Title: NIT1 (Nitrilase 1) in Arabidopsis thaliana [P32961]

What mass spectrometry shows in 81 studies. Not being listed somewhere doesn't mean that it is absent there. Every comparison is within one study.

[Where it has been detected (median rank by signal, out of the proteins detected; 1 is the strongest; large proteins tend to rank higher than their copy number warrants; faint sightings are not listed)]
leaf epidermis (Arabidopsis thaliana with Fusarium graminearum) [no. 53 of 3600 (1 study)]
leaf epidermis [no. 72 of 3700 (1 study)]
shoot [no. 200 of 4100 (6 studies, 34 to 390)]
whole plant [no. 210 of 4600 (5 studies, 110 to 650)]
leaf [no. 190 of 2300 (16 studies, middle half 170 to 240)]
seedling [no. 260 of 3800 (19 studies, middle half 160 to 360)]
cell suspension culture [no. 310 of 4800 (1 study)]
rosette [no. 240 of 2500 (5 studies, 96 to 360)]
root [no. 400 of 4800 (7 studies, 140 to 770)]
seedling (Arabidopsis thaliana with Actinacidiphila cocklensis) [no. 300 of 2400 (1 study)]
seed [no. 260 of 1400 (3 studies, 210 to 380)]
seedling (Arabidopsis thaliana with Actinacidiphila bryophytorum) [no. 340 of 2400 (1 study)]
dry seed [no. 470 of 2800 (1 study)]
cultured cells [no. 580 of 3500 (3 studies, 160 to 880)]
leaf trichomes [no. 550 of 940 (1 study)]

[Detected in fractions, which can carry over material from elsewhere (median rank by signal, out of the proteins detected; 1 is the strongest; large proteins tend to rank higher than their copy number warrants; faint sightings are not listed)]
leaf, membranes [no. 83 of 2600 (1 study)]
leaf, ammonium sulfate fraction [no. 60 of 1300 (1 study)]
cotyledon, soluble fraction [no. 71 of 1800 (1 study)]
leaf, Golgi apparatus [no. 80 of 730 (1 study)]
hypocotyl, cytosol [no. 200 of 2900 (1 study)]
leaf, apoplastic fluid [no. 170 of 1300 (1 study)]
cell suspension culture, soluble fraction [no. 390 of 6000 (1 study)]
hypocotyl, membranes [no. 180 of 910 (1 study)]
seed, monosomes [no. 500 of 6300 (1 study)]
seedling-fungus co-culture, culture medium (Arabidopsis thaliana with Trichoderma harzianum) [no. 160 of 560 (1 study)]
leaf apoplast, apoplastic fluid [no. 250 of 1400 (2 studies, 250 to 260)]
leaf apoplast, apoplastic fluid (Arabidopsis thaliana with Albugo laibachii) [no. 330 of 2000 (1 study)]
rosette, apoplast [no. 220 of 820 (1 study)]
leaf, cell wall [no. 400 of 2300 (1 study)]
leaf apoplast, apoplastic fluid (Arabidopsis thaliana with Albugo candida) [no. 410 of 2000 (1 study)]
seed, polysomes [no. 980 of 5300 (1 study)]
inflorescence, nuclei-enriched extract [no. 860 of 3200 (1 study)]
chloroplasts [no. 990 of 3700 (1 study)]

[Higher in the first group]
72 h vs 48 h after imbibition — seeds of Arabidopsis thaliana Col-0 — 1.7x (n=3)
imbibed (48 h) vs after-ripened seeds, monosomal fraction — seeds of Arabidopsis thaliana accession Cvi-0 — 3.2x (n=3)
Cvi-0 vs Col-0, imbibed seeds, monosomal fraction — seeds of Arabidopsis thaliana accession Cvi-0 vs seeds of Arabidopsis thaliana accession Col-0 — 5.1x (n=3)
12 h white light vs 0 h (etiolated) — whole seedlings of Arabidopsis thaliana Col-0 grown 3 days in the dark — 1.5x (n=3)
24 h white light vs 0 h (etiolated) — whole seedlings of Arabidopsis thaliana Col-0 grown 3 days in the dark — 1.7x (n=3)
48 h white light vs 0 h (etiolated) — whole seedlings of Arabidopsis thaliana Col-0 grown 3 days in the dark — 1.7x (n=3)
72 h white light vs 0 h (etiolated) — whole seedlings of Arabidopsis thaliana Col-0 grown 3 days in the dark — 1.5x (n=3)
96 h white light vs 0 h (etiolated) — whole seedlings of Arabidopsis thaliana Col-0 grown 3 days in the dark — 1.6x (n=3)
150 mM NaCl for 2 days vs untreated, in Col-0 — seedlings of Arabidopsis thaliana Col-0 — 7.9x (n=3)
snap33-1 mutant vs wild type — 12-day-old Arabidopsis thaliana seedlings — 1.6x (n=3)
lincomycin vs untreated, in gun1-102 mutant — 6-day-old Arabidopsis thaliana gun1-102 mutant seedlings — 1.8x (n=3)
var1-1 mutant vs wild type, under cold stress at 12 °C — whole Arabidopsis thaliana plants — 2.4x (n=3)
light-grown vs dark-grown — Arabidopsis thaliana cell suspension cultures — 2.4x (n=4)
carbon starvation vs control with carbon — Arabidopsis thaliana Col-0 plants — 1.6x (n=4)
carbon starvation vs control with carbon, in atg5 knockout — Arabidopsis thaliana plants — 1.7x (n=4)
nitrogen starvation vs control with nitrogen, in atg5 knockout — Arabidopsis thaliana plants — 1.6x (n=4)
carbon starvation vs control with carbon, in atg7 knockout — Arabidopsis thaliana plants — 1.8x (n=4)
carbon starvation vs control with carbon, in atg8 nine-gene mutant — Arabidopsis thaliana plants — 2.1x (n=4)

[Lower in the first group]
phosphate vs phosphate-starved — Arabidopsis thaliana suspension cell cultures — 2x (n=4)
phosphite vs phosphate-starved — Arabidopsis thaliana suspension cell cultures — 1.9x (n=4)
pNHP1 line vs wild type — leaves of 28-day-old Arabidopsis thaliana plants — 1.6x (n=3)
pNHP2 line vs wild type — leaves of 28-day-old Arabidopsis thaliana plants — 1.6x (n=3)
cold acclimation vs non-acclimated — apoplastic cell wall-associated proteins extracted with CaCl2 from rosettes of Arabidopsis thaliana accession Col-0 — 2.8x (n=4)

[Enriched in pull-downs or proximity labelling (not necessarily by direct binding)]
K48-linked tetraubiquitin pull-down vs monoubiquitin — pull-downs from leaves of four-week-old Arabidopsis thaliana plants 24 h after spraying with 0.5 mM salicylic acid — 2x (n=3)
PNET1-TurboID pull-down vs wild type — streptavidin pull-downs of biotinylated proteins from 4-day-old Arabidopsis thaliana seedlings — quantified only in PNET1-TurboID (n=2)
TurboID-YFP-LTI6b pull-down vs untagged rhm1-1 background — streptavidin pull-downs from biotin-treated rhm1-1 mutant seedlings expressing TurboID-YFP-LTI6b vs streptavidin pull-downs from biotin-treated rhm1-1 mutant seedlings without TurboID construct — 3.5x (n=3)
AtMC3-GFP pull-down vs wild-type (no GFP) pull-down, both well-watered — anti-GFP pull-downs from 3-week-old Arabidopsis thaliana plants — 2.6x (n=4)
m7GTP cap pull-down vs blank agarose bead control, mock-inoculated — m7GTP cap pull-downs from whole eif4e1 knockout Arabidopsis thaliana plants vs blank agarose bead pull-downs from whole eif4e1 knockout Arabidopsis thaliana plants — quantified only in KO mock cap (n=2)
m7GTP cap pull-down vs blank agarose bead control, TuMV-infected — m7GTP cap pull-downs from whole eif4e1 knockout Arabidopsis thaliana plants vs blank agarose bead pull-downs from whole eif4e1 knockout Arabidopsis thaliana plants — 3.5x (n=2)

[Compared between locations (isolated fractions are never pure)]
purified trichomes vs trichome-depleted leaf — Arabidopsis thaliana — 4.1x lower (n=4)

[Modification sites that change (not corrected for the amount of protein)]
K336 ubiquitination (K-ε-GG) (P32961): dexamethasone (10 µM, 6 h, VND7 induction) vs mock, in VND7-VP16-GR line — 10-day-old Arabidopsis thaliana seedlings — 3x lower (n=4)
K48 ubiquitination (K-ε-GG) (P32961): dexamethasone (10 µM, 6 h, VND7 induction) vs mock, in VND7-VP16-GR line — 10-day-old Arabidopsis thaliana seedlings — 2x lower (n=4)
K5 ubiquitination (K-ε-GG) (P32961): dexamethasone (10 µM, 6 h, VND7 induction) vs mock, in VND7-VP16-GR line — 10-day-old Arabidopsis thaliana seedlings — 1.9x lower (n=4)
K56 ubiquitination (K-ε-GG) (P32961): dexamethasone (10 µM, 6 h, VND7 induction) vs mock, in VND7-VP16-GR line — 10-day-old Arabidopsis thaliana seedlings — 2.2x lower (n=4)